**BT_2048 – Dihydrofolate reductase, Bacteroides thetaiotaomicron [Q8A638]**

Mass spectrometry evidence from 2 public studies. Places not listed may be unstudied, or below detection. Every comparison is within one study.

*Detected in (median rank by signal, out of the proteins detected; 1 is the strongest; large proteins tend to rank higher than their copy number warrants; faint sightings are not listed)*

  cultured cells	#1300 of 2000 (1 study)
  cultured cells (Bacteroides thetaiotaomicron with Agathobacter rectalis)	#1400 of 2000 (1 study)

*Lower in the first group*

  Bacteroides thetaiotaomicron VPI-5482 cultures in minimal medium | egg-white protein vs yeast protein as sole carbon source | 2.5-fold (n=4)